Title: LDBPK_241840 Inhibitor of cysteine peptidase, Leishmania donovani

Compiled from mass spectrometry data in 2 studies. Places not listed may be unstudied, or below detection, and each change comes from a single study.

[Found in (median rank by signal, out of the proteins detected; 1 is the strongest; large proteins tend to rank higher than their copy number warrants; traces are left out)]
• axenic amastigotes; #310 of 2500 (1 study)
• cultured cells; #1100 of 5800 (2 studies, 670 to 1500)

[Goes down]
• Leishmania donovani ornithine decarboxylase deletion (del-odc) promastigotes; 24 h putrescine starvation vs putrescine-supplemented 0 h: 1.6× (n=3)
• Leishmania donovani ornithine decarboxylase deletion (del-odc) promastigotes; 48 h putrescine starvation vs putrescine-supplemented 0 h: 2.2× (n=3)
• Leishmania donovani spermidine synthase deletion (del-spdsyn) promastigotes; 48 h spermidine starvation vs spermidine-supplemented 0 h: 1.4× (n=3)